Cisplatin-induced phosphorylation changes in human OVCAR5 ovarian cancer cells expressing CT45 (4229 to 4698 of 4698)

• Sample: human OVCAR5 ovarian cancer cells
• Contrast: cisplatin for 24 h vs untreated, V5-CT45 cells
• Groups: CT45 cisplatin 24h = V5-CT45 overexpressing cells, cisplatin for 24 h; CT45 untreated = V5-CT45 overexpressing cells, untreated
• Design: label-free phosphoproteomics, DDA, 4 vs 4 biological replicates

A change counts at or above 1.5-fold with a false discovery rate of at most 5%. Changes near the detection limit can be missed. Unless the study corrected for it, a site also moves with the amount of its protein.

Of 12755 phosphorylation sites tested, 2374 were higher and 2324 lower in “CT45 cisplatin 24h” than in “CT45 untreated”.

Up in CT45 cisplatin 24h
TOPORS S912 and/or S914 [Q9NS56]: 1.7-fold; DBF4 S539 [Q9UBU7]: 1.7-fold; NUMA1 S1856 [Q14980]: 1.7-fold; DNMT3A S255 [Q9Y6K1]: 1.7-fold; IRF2BPL S659 [Q9H1B7]: 1.7-fold; WBP4 S277 [O75554]: 1.7-fold; NMT2 S70 [O60551]: 1.7-fold; SPAG9 S268 [O60271]: 1.7-fold; PCF11 S511 [O94913]: 1.7-fold; STAG1 S24 [Q8WVM7]: 1.7-fold; PPP6R1 S529 [Q9UPN7]: 1.7-fold; RYBP S130 [Q8N488]: 1.7-fold; TP53BP1 S1701 [Q12888]: 1.7-fold.
ATG2B S1583 [Q96BY7]: 1.7-fold; CLIP1 S204 [P30622]: 1.7-fold; WIZ S1134 [O95785]: 1.7-fold; WTAP S306 [Q15007]: 1.7-fold; EI24 S326 [O14681]: 1.7-fold; DDX47 S14 [Q9H0S4]: 1.7-fold; RASAL2 S95 [Q9UJF2]: 1.7-fold; ZC3H13 S875 [Q5T200]: 1.7-fold; AFDN S1782 [P55196]: 1.7-fold; RB1CC1 S647 [Q8TDY2]: 1.7-fold; PTPN3 S425 [P26045]: 1.7-fold; RBM12 S424 [Q9NTZ6]: 1.7-fold; ATG2B S1579 [Q96BY7]: 1.7-fold.
CMTR1 S53 [Q8N1G2]: 1.7-fold; BRSK2 S439 [Q8IWQ3]: 1.7-fold; WIZ S1127 [O95785]: 1.7-fold; TOPBP1 S888 [Q92547]: 1.7-fold; TRIP10 S296 [Q15642]: 1.7-fold; MDC1 T1403 [Q14676]: 1.7-fold; PBRM1 S10 [Q86U86]: 1.7-fold; STRN S245 [O43815]: 1.7-fold; CDC42BPA S1654 [Q5VT25]: 1.7-fold; MKI67 T1261 [P46013]: 1.7-fold; GAPVD1 S748 [Q14C86]: 1.7-fold; PIAS1 S485 [O75925]: 1.7-fold; RB1 S811 [P06400]: 1.7-fold.
PRRC2B S1395 [Q5JSZ5]: 1.7-fold; ZNF408 S338 [Q9H9D4]: 1.7-fold; PHF14 S290 [O94880]: 1.7-fold; TTF2 S883 [Q9UNY4]: 1.7-fold; INPP5D S971 [Q92835]: 1.7-fold; TOPORS S567 [Q9NS56]: 1.7-fold; FARP2 S399 [O94887]: 1.7-fold; RAD50 S635 [Q92878]: 1.7-fold; MLLT1 S359 [Q03111]: 1.7-fold; PATL1 S179 [Q86TB9]: 1.7-fold; MYRF S720 [Q9Y2G1]: 1.7-fold; SPRED2 S168 [Q7Z698]: 1.7-fold; SLC23A2 S78 [Q9UGH3]: 1.7-fold.
POLR1A T359 [O95602]: 1.7-fold; TMEM63B S115 [Q5T3F8]: 1.7-fold; PCF11 S509 [O94913]: 1.7-fold; AHDC1 S1507 [Q5TGY3]: 1.7-fold; IRS2 S388 [Q9Y4H2]: 1.7-fold; RFFL S226 [Q8WZ73]: 1.7-fold; TMEM63B S114 [Q5T3F8]: 1.7-fold; SLBP S20 [Q14493]: 1.7-fold; FOXK1 S428 [P85037]: 1.7-fold; FILIP1L T986 [Q4L180]: 1.7-fold; DCP1A S523 [Q9NPI6]: 1.7-fold; LIG1 S66 [P18858]: 1.7-fold; CBLB S480 [Q13191]: 1.7-fold.
PDCD4 S457 [Q53EL6]: 1.7-fold; SF3B2 S307 [Q13435]: 1.7-fold; DHX57 S127 [Q6P158]: 1.7-fold; KRT8 S475 [P05787]: 1.7-fold; TP53BP1 S366 [Q12888]: 1.7-fold; MCM2 S26 [P49736]: 1.7-fold; ITCH S240 [Q96J02]: 1.7-fold; ADCY9 S1307 [O60503]: 1.7-fold; UPF1 S1110 [Q92900]: 1.7-fold; DDX23 S109 [Q9BUQ8]: 1.7-fold; MDC1 T1608 [Q14676]: 1.7-fold; FIGNL1 S157 [Q6PIW4]: 1.7-fold; C2orf49 S193 [Q9BVC5]: 1.7-fold.
LIG1 S76 [P18858]: 1.7-fold; NSD1 S483 [Q96L73]: 1.7-fold; ZNF185 S468 [O15231]: 1.7-fold; SCAF1 S874 [Q9H7N4]: 1.7-fold; TP53BP1 S1705 [Q12888]: 1.7-fold; TRIM16 S24 [O95361]: 1.7-fold; ATRIP S239 [Q8WXE1]: 1.7-fold; ANAPC4 S779 [Q9UJX5]: 1.7-fold; BMI1 S251 [P35226]: 1.7-fold; RANBP10 S369 [Q6VN20]: 1.7-fold; NOS1AP S374 [O75052]: 1.7-fold; NOL8 T381 [Q76FK4]: 1.7-fold; SAMD4B S271 [Q5PRF9]: 1.7-fold.
CLSPN S764 [Q9HAW4]: 1.7-fold; RANBP2 T19 [P49792]: 1.7-fold; CHAMP1 S653 [Q96JM3]: 1.7-fold; RSF1 S392 [Q96T23]: 1.7-fold; AKAP13 S1642 [Q12802]: 1.7-fold; ZNF408 S345 [Q9H9D4]: 1.7-fold; LAD1 S356 [O00515]: 1.7-fold; URI1 S442 [O94763]: 1.7-fold; TFPT S180 [P0C1Z6]: 1.7-fold; SRC S17 [P12931]: 1.7-fold; MPRIP S360 [Q6WCQ1]: 1.7-fold; AMOT S718 [Q4VCS5]: 1.7-fold; CHD4 T1545 [Q14839]: 1.7-fold.
DYNC1LI2 S446 [O43237]: 1.7-fold; RFFL S229 [Q8WZ73]: 1.7-fold; ZC3H18 S83 [Q86VM9]: 1.7-fold; PRAG1 S745 [Q86YV5]: 1.6-fold; SZT2 S1645 [Q5T011]: 1.6-fold; VANGL1 S520 [Q8TAA9]: 1.6-fold; BCL7B S148 [Q9BQE9]: 1.6-fold; KRT18 S18 [P05783]: 1.6-fold; GYS1 S641 [P13807]: 1.6-fold; WRAP53 S26 [Q9BUR4]: 1.6-fold; SLC23A2 S81 [Q9UGH3]: 1.6-fold; ZBTB22 S599 [O15209]: 1.6-fold; FKBP15 S1164 [Q5T1M5]: 1.6-fold.
ARHGAP29 S179 [Q52LW3]: 1.6-fold; DTL S512 [Q9NZJ0]: 1.6-fold; RBM25 S683 [P49756]: 1.6-fold; MLLT1 S361 [Q03111]: 1.6-fold; PAXBP1 S155 [Q9Y5B6]: 1.6-fold; LMO7 S960 [Q8WWI1]: 1.6-fold; MDC1 S998 [Q14676]: 1.6-fold; PROSER2 S215 [Q86WR7]: 1.6-fold; DDX20 S703 [Q9UHI6]: 1.6-fold; SPINDOC S251 [Q9BUA3]: 1.6-fold; ITSN2 S889 [Q9NZM3]: 1.6-fold; TANC1 S448 [Q9C0D5]: 1.6-fold; EI24 S330 [O14681]: 1.6-fold.
PHF2 T479 [O75151]: 1.6-fold; FILIP1L S1049 [Q4L180]: 1.6-fold; OGFR S537 [Q9NZT2]: 1.6-fold; SPINDOC S248 [Q9BUA3]: 1.6-fold; GRK6 S484 [P43250]: 1.6-fold; BLTP3A S1106 [Q6BDS2]: 1.6-fold; ENAH S125 [Q8N8S7]: 1.6-fold; TMF1 S333 [P82094]: 1.6-fold; EGFR S1042 [P00533]: 1.6-fold; SLC38A1 S56 [Q9H2H9]: 1.6-fold; STXBP5 S782 [Q5T5C0]: 1.6-fold; PPFIA1 S238 [Q13136]: 1.6-fold; ALKBH5 S384 [Q6P6C2]: 1.6-fold.
ZNF687 S266 [Q8N1G0]: 1.6-fold; RHBDF2 S388 [Q6PJF5]: 1.6-fold; EP300/CREBBP S2328 [Q09472]: 1.6-fold; PHF14 S302 [O94880]: 1.6-fold; CEP131 S105 [Q9UPN4]: 1.6-fold; NCK2 S90 [O43639]: 1.6-fold; SRRM2 S1401 [Q9UQ35]: 1.6-fold; MVD S96 [P53602]: 1.6-fold; GAREM1 S563 [Q9H706]: 1.6-fold; ARHGAP32 S856 [A7KAX9]: 1.6-fold; PLEC S4389 [Q15149]: 1.6-fold; PDE3B S981 [Q13370]: 1.6-fold; PROM2 S815 [Q8N271]: 1.6-fold.
CDCA5 S75 [Q96FF9]: 1.6-fold; ARHGAP35 S985 [Q9NRY4]: 1.6-fold; FOXK1 S299 [P85037]: 1.6-fold; GATAD2A S546 [Q86YP4]: 1.6-fold; GATAD2A S548 [Q86YP4]: 1.6-fold; BIVM-ERCC5 S988 [R4GMW8]: 1.6-fold; TNKS1BP1 S435 [Q9C0C2]: 1.6-fold; RPTOR S859 [Q8N122]: 1.6-fold; ERC1 S37 [Q8IUD2]: 1.6-fold; SRRM2 S783 [Q9UQ35]: 1.6-fold; PEAK1 T852 [Q9H792]: 1.6-fold; HNRNPA3 S358 [P51991]: 1.6-fold; PROSER2 S43 [Q86WR7]: 1.6-fold.
LRBA S1135 [P50851]: 1.6-fold; MYO18A S102 [Q92614]: 1.6-fold; AHDC1 S1399 and/or S1403 [Q5TGY3]: 1.6-fold; UNK S385 [Q9C0B0]: 1.6-fold; SRGAP1 S999 and/or S1010 [Q7Z6B7]: 1.6-fold; PTPN14 S593 [Q15678]: 1.6-fold; TMC5 S274 [Q6UXY8]: 1.6-fold; SPIRE1 S464 and/or S465 [Q08AE8]: 1.6-fold; NOS1AP S371 [O75052]: 1.6-fold; SRGAP2 S990 [O75044]: 1.6-fold; UTP14A S437 [Q9BVJ6]: 1.6-fold; TP53BP1 S395 [Q12888]: 1.6-fold; RHBDF2 S328 [Q6PJF5]: 1.5-fold.
AHCTF1 S2222 and/or S2226 [Q8WYP5]: 1.5-fold; NSD1 S486 [Q96L73]: 1.5-fold; PPP6R1 T524 [Q9UPN7]: 1.5-fold; ZMYM4 T107 [Q5VZL5]: 1.5-fold; KIAA1143 S50 [Q96AT1]: 1.5-fold; PDXDC1 S718 [Q6P996]: 1.5-fold; CDK13 T1147 [Q14004]: 1.5-fold; SLC12A4 S964 [Q9UP95]: 1.5-fold; SSH3 S70 [Q8TE77]: 1.5-fold; KMT2C S4300 and/or S4304 [Q8NEZ4]: 1.5-fold; AKT1 S129 [P31749]: 1.5-fold; CEP55 S436 [Q53EZ4]: 1.5-fold; CLASP2 S8 [O75122]: 1.5-fold.
EPRS1 S886 [P07814]: 1.5-fold; CENPF T2949 [P49454]: 1.5-fold; OSBPL3 S251 [Q9H4L5]: 1.5-fold; MACROH2A1 S173 [O75367]: 1.5-fold; FAM171A1 S420 [Q5VUB5]: 1.5-fold; NCOA7 T358 [Q8NI08]: 1.5-fold; PLEKHM1 S432 [Q9Y4G2]: 1.5-fold; RIF1 S1579 [Q5UIP0]: 1.5-fold; RACGAP1 S206 [Q9H0H5]: 1.5-fold; MDC1 T1157 [Q14676]: 1.5-fold; MIER3 S52 and/or S53 [Q7Z3K6]: 1.5-fold; SIPA1L3 S1547 [O60292]: 1.5-fold; ZFYVE19 S354 [Q96K21]: 1.5-fold.
KIAA0586 S818 and/or S822 [Q9BVV6]: 1.5-fold.

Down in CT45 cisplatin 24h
ARHGAP29 S519 [Q52LW3]: 1.7-fold; PAK4 S148 [O96013]: 1.7-fold; RSRC2 S4 [Q7L4I2]: 1.7-fold; SAMD12 S147 [H0Y632]: 1.7-fold; TMEM131 S1619 [Q92545]: 1.7-fold; ZNF316 S10 [A6NFI3]: 1.7-fold; EPS15 S485 [P42566]: 1.7-fold; TRIM25 S100 [Q14258]: 1.7-fold; SLC6A6 S21 [P31641]: 1.7-fold; SRXN1 S32 [Q9BYN0]: 1.7-fold; EHD2 S468 [Q9NZN4]: 1.7-fold; SPAG7 S219 [O75391]: 1.7-fold; AKAP1 S107 [Q92667]: 1.7-fold; CEP350 S1818 [Q5VT06]: 1.7-fold; ANKS6 S734 [Q68DC2]: 1.7-fold; FAM114A2 S2 [Q9NRY5]: 1.7-fold; RBM33 S741 [Q96EV2]: 1.7-fold; PITPNC1 S299 [Q9UKF7]: 1.7-fold; CDC42EP3 S89 [Q9UKI2]: 1.7-fold; PFDN4 S125 [Q9NQP4]: 1.7-fold; PCBP1 S190 [Q15365]: 1.7-fold; SLX4IP S396 [Q5VYV7]: 1.7-fold.
PPP6R3 S825 [Q5H9R7]: 1.7-fold; MTDH S298 [Q86UE4]: 1.7-fold; ARHGEF26 S392 [Q96DR7]: 1.7-fold; PKMYT1 S479 [Q99640]: 1.7-fold; ENO1 S419 [P06733]: 1.7-fold; TRAPPC12 S184 [Q8WVT3]: 1.7-fold; TBC1D9B S463 [Q66K14]: 1.7-fold; EPB41L1 T686 [Q9H4G0]: 1.7-fold; GPSM1 S492 [Q86YR5]: 1.7-fold; NUP98 S653 [P52948]: 1.7-fold; SIRT1 S14 [Q96EB6]: 1.7-fold; TP53BP2 S714 [Q13625]: 1.7-fold; TACC3 S177 [Q9Y6A5]: 1.7-fold; NEK1 S1052 [Q96PY6]: 1.7-fold; BLTP2 S2094 [Q14667]: 1.7-fold; BORCS7 S45 [Q96B45]: 1.7-fold; ATG9A S14 [Q7Z3C6]: 1.7-fold; MCM2 S108 [P49736]: 1.7-fold; MPLKIP S133 [Q8TAP9]: 1.7-fold; CTR9 T925 [Q6PD62]: 1.7-fold; ARHGEF17 S546 [Q96PE2]: 1.7-fold; ARHGEF17 S79 [Q96PE2]: 1.7-fold.
EIF2B4 S130 [Q9UI10]: 1.7-fold; LAD1 S64 [O00515]: 1.7-fold; SRSF6 S303 [Q13247]: 1.7-fold; DBN1 S601 [Q16643]: 1.7-fold; ADSL S9 [P30566]: 1.7-fold; ICAM1 T530 [P05362]: 1.7-fold; TICRR S599 [Q7Z2Z1]: 1.7-fold; MYBBP1A S1310 [Q9BQG0]: 1.7-fold; PDLIM4 S112 [P50479]: 1.7-fold; MECP2 S80 [P51608]: 1.7-fold; MCM2 S13 [P49736]: 1.7-fold; SRRM2 S1124 [Q9UQ35]: 1.7-fold; WDR43 S431 [Q15061]: 1.7-fold; RERE S641 [Q9P2R6]: 1.7-fold; TPD52L2 S96 [O43399]: 1.7-fold; OTUD5 S64 [Q96G74]: 1.7-fold; SAFB2/SAFB S246 [Q14151]: 1.7-fold; LIMA1 S369 [Q9UHB6]: 1.7-fold; AIFM1 S519 [O95831]: 1.7-fold; MICALL2 S649 [Q8IY33]: 1.7-fold; NUP35 T308 [Q8NFH5]: 1.7-fold; KLC4 S590 [Q9NSK0]: 1.7-fold.
AKAP17A S537 [Q02040]: 1.7-fold; ZNF592 S78 [Q92610]: 1.7-fold; ABL1 S718 [P00519]: 1.7-fold; WAPL S77 [Q7Z5K2]: 1.7-fold; RBMX/RBMXL1 S208 [P38159]: 1.7-fold; OTUD4 S416 [Q01804]: 1.7-fold; EIF3J S11 [O75822]: 1.7-fold; TBC1D2 S920 [Q9BYX2]: 1.7-fold; CD44 S706 [P16070]: 1.7-fold; SH2D3A S180 [Q9BRG2]: 1.7-fold; DTX3L S221 [Q8TDB6]: 1.7-fold; RAF1 S259 [P04049]: 1.7-fold; PAK2 T143 [Q13177]: 1.7-fold; SETDB1 S1066 [Q15047]: 1.7-fold; DENND4C S741 [Q5VZ89]: 1.7-fold; KRT18 S60 [P05783]: 1.7-fold; ASAP2 S822 [O43150]: 1.7-fold; GAB2 S405 [Q9UQC2]: 1.7-fold; ZC3H13 S1240 [Q5T200]: 1.7-fold; TBC1D4 S566 [O60343]: 1.7-fold; RPS27A S57 [P62979]: 1.7-fold; ZNF768 S125 [Q9H5H4]: 1.7-fold.
HSPBP1 S356 [Q9NZL4]: 1.7-fold; SPTBN1 S2341 [Q01082]: 1.7-fold; SEPTIN11 S9 [Q9NVA2]: 1.7-fold; TMEM245 T36 [Q9H330]: 1.7-fold; PIK3C2A S259 [O00443]: 1.7-fold; SEC31A S799 [O94979]: 1.7-fold; RHBDF2 S113 [Q6PJF5]: 1.7-fold; MAP4 S636 [P27816]: 1.7-fold; PHIP S1315 [Q8WWQ0]: 1.7-fold; BTBD7 S1119 [Q9P203]: 1.7-fold; PRKCD T507 [Q05655]: 1.7-fold; MED24 S873 [O75448]: 1.7-fold; ZNF217 S848 [O75362]: 1.7-fold; TMPO S351 [P42166]: 1.7-fold; ZNRF2 S82 [Q8NHG8]: 1.7-fold; AEBP2 S18 [Q6ZN18]: 1.7-fold; PDCL S296 [Q13371]: 1.7-fold; CUSTOS S179 [Q96C57]: 1.7-fold; CAST S575 [P20810]: 1.7-fold; FARSA S301 [Q9Y285]: 1.7-fold; MARCKS S101 [P29966]: 1.7-fold; STK11IP S482 [Q8N1F8]: 1.7-fold.
TPI1 S21 [P60174]: 1.7-fold; RIPOR1 S351 [Q6ZS17]: 1.7-fold; COG1 S459 [Q8WTW3]: 1.7-fold; USP24 S2047 [Q9UPU5]: 1.7-fold; KRT18 S23 [P05783]: 1.7-fold; MARK3/MARK4 T211 [P27448]: 1.7-fold; KMT2A S1837 [Q03164]: 1.6-fold; EIF3B S154 [P55884]: 1.6-fold; ZNF318 S1856 [Q5VUA4]: 1.6-fold; SUB1 S118 [P53999]: 1.6-fold; OFD1 S669 [O75665]: 1.6-fold; SORBS3 S545 [O60504]: 1.6-fold; NIFK S247 [Q9BYG3]: 1.6-fold; UTRN S1405 [P46939]: 1.6-fold; WRAP53 S491 [Q9BUR4]: 1.6-fold; FERMT2 S666 [Q96AC1]: 1.6-fold; ARHGAP29 S949 [Q52LW3]: 1.6-fold; TOMM22 S15 [Q9NS69]: 1.6-fold; NAV3 S560 [Q8IVL0]: 1.6-fold; PPME1 S243 [Q9Y570]: 1.6-fold; CHTF18 S871 [Q8WVB6]: 1.6-fold; CNN3 S323 [Q15417]: 1.6-fold.
PPA2 S317 [Q9H2U2]: 1.6-fold; ROCK2 S1374 [O75116]: 1.6-fold; PURB S101 [Q96QR8]: 1.6-fold; NAPRT S537 [Q6XQN6]: 1.6-fold; SUGP2 S277 [Q8IX01]: 1.6-fold; MAP1A S1326 [P78559]: 1.6-fold; AKAP8L S552 [Q9ULX6]: 1.6-fold; KIAA1671 S128 [Q9BY89]: 1.6-fold; PCF11 S169 [O94913]: 1.6-fold; ZNF318 S527 [Q5VUA4]: 1.6-fold; KIRREL1 S743 [Q96J84]: 1.6-fold; SRSF9 S204 [Q13242]: 1.6-fold; COX17 S14 [Q14061]: 1.6-fold; BUD13 S271 [Q9BRD0]: 1.6-fold; RBM15 S294 [Q96T37]: 1.6-fold; LIMCH1 S217 [Q9UPQ0]: 1.6-fold; FAM171A1 S358 [Q5VUB5]: 1.6-fold; BMP2K S949 [Q9NSY1]: 1.6-fold; AHNAK S5739 [Q09666]: 1.6-fold; AHNAK S5430 [Q09666]: 1.6-fold; NFXL1 S65 [Q6ZNB6]: 1.6-fold; NCL T121 [P19338]: 1.6-fold.
PIK3C2A S338 [O00443]: 1.6-fold; ARID1A S382 [O14497]: 1.6-fold; EIF3D S161 [O15371]: 1.6-fold; MRPS17 S128 [Q9Y2R5]: 1.6-fold; SORBS3 S395 [O60504]: 1.6-fold; RABEP2 S193 [Q9H5N1]: 1.6-fold; SRSF9 S211 [Q13242]: 1.6-fold; HAUS6 S552 [Q7Z4H7]: 1.6-fold; ZCCHC2 S236 [Q9C0B9]: 1.6-fold; THRAP3 S379 [Q9Y2W1]: 1.6-fold; ERRFI1 S461 [Q9UJM3]: 1.6-fold; JOSD1 S15 [Q15040]: 1.6-fold; ZC3H11A S132 [O75152]: 1.6-fold; MNAT1 S279 [P51948]: 1.6-fold; PI4KB S428 [Q9UBF8]: 1.6-fold; CLSPN S205 [Q9HAW4]: 1.6-fold; TRRAP S2077 [Q9Y4A5]: 1.6-fold; NOP2 S58 [P46087]: 1.6-fold; POLR2A S1864 [A0A0C4DGZ0]: 1.6-fold; CDR2 S311 [Q01850]: 1.6-fold; IKBKG S387 [Q9Y6K9]: 1.6-fold; MAP7D1 T813 [Q3KQU3]: 1.6-fold.
ARID4B S483 [Q4LE39]: 1.6-fold; NHSL3 S545 [Q9P206]: 1.6-fold; SYTL4 S289 [Q96C24]: 1.6-fold; C19orf47 S306 [Q8N9M1]: 1.6-fold; NBR1 S656 [Q14596]: 1.6-fold; RANBP2 S788 [P49792]: 1.6-fold; H1-0 S92 [P07305]: 1.6-fold; DCP1B S511 [Q8IZD4]: 1.6-fold; LAS1L S523 [Q9Y4W2]: 1.6-fold; ESYT2 S738 [A0FGR8]: 1.6-fold; CD2AP S458 [Q9Y5K6]: 1.6-fold; EZR/MSN/RDX S249 [P15311]: 1.6-fold; SEC62 T158 [Q99442]: 1.6-fold; S100A16 S2 [Q96FQ6]: 1.6-fold; TACC3 S175 [Q9Y6A5]: 1.6-fold; CCDC120 S376 [Q96HB5]: 1.6-fold; PHC3 S315 [Q8NDX5]: 1.6-fold; FAM83H S914 [Q6ZRV2]: 1.6-fold; DOK1 S281 [Q99704]: 1.6-fold; SON S1556 [P18583]: 1.6-fold; FCHO2 S533 [Q0JRZ9]: 1.6-fold; BCKDHA S337 [P12694]: 1.6-fold.
KCTD12 S185 [Q96CX2]: 1.6-fold; TSC2 S1387 [P49815]: 1.6-fold; TNS3 S776 [Q68CZ2]: 1.6-fold; POLA1 S209 [P09884]: 1.6-fold; PTPN1 S378 [P18031]: 1.6-fold; CHMP2B S187 [Q9UQN3]: 1.6-fold; PRKCA T497 [P17252]: 1.6-fold; ZNF608 S964 [Q9ULD9]: 1.6-fold; ZFYVE19 S144 [Q96K21]: 1.6-fold; CAMSAP1 S575 [Q5T5Y3]: 1.6-fold; BRMS1L S197 [Q5PSV4]: 1.6-fold; LIMCH1 S377 [Q9UPQ0]: 1.6-fold; ZYX S308 [Q15942]: 1.6-fold; ECT2 T359 [Q9H8V3]: 1.6-fold; ATP13A1 S899 [Q9HD20]: 1.6-fold; CHLSN S175 [Q9BRJ6]: 1.6-fold; DFFA S315 [O00273]: 1.6-fold; BCLAF1 S177 [Q9NYF8]: 1.6-fold; OBI1 S416 [Q5W0B1]: 1.6-fold; PPFIBP1 S466 [Q86W92]: 1.6-fold; GOLGB1 S2872 [Q14789]: 1.6-fold; UNKL S15 [Q9H9P5]: 1.5-fold.
HP1BP3 S6 [Q5SSJ5]: 1.5-fold; ATG9A S761 [Q7Z3C6]: 1.5-fold; AHNAK S115 [Q09666]: 1.5-fold; LIMCH1 S718 [Q9UPQ0]: 1.5-fold; CRELD2 S70 [Q6UXH1]: 1.5-fold; BAIAP2 S454 [Q9UQB8]: 1.5-fold; CHAF1B S538 [Q13112]: 1.5-fold; ARHGEF35 S445 and/or S450 [A5YM69]: 1.5-fold; METTL22 S132 [Q9BUU2]: 1.5-fold; RBM6 S1025 [P78332]: 1.5-fold; RBM10 S788 [A0A0A0MR66]: 1.5-fold; DOT1L S374 [Q8TEK3]: 1.5-fold; ZBTB21 T431 [Q9ULJ3]: 1.5-fold; PABIR2 S25 [Q7Z309]: 1.5-fold; BRAT1 S742 [Q6PJG6]: 1.5-fold; PTMA S9 [P06454]: 1.5-fold; AHDC1 S596 [Q5TGY3]: 1.5-fold; ZHX1 S639 [Q9UKY1]: 1.5-fold; NSRP1 S248 [Q9H0G5]: 1.5-fold; NUFIP2 S112 [Q7Z417]: 1.5-fold; EEF2K S18 [O00418]: 1.5-fold; NEDD1 S516 [Q8NHV4]: 1.5-fold.
WWTR1 S66 [Q9GZV5]: 1.5-fold; CGN S258 [Q9P2M7]: 1.5-fold; SKP2 S64 [Q13309]: 1.5-fold; KMT2A S3527 [Q03164]: 1.5-fold; SYNRG S852 [Q9UMZ2]: 1.5-fold; L1RE1 S18 [Q9UN81]: 1.5-fold; RNPEP S7 [Q9H4A4]: 1.5-fold; RABEP2 S189 [Q9H5N1]: 1.5-fold; ZNF106 S1370 [Q9H2Y7]: 1.5-fold; PARP4 S1722 [Q9UKK3]: 1.5-fold; ARHGAP1 S51 [Q07960]: 1.5-fold; MICAL3 S649 [Q7RTP6]: 1.5-fold; PALLD S893 [Q8WX93]: 1.5-fold; UBE2O S839 [Q9C0C9]: 1.5-fold; KRT19 S35 [P08727]: 1.5-fold; SON S1697 [P18583]: 1.5-fold; TNIK S640 [Q9UKE5]: 1.5-fold; BRD3 S263 [Q15059]: 1.5-fold; ANAPC1 S1347 [Q9H1A4]: 1.5-fold.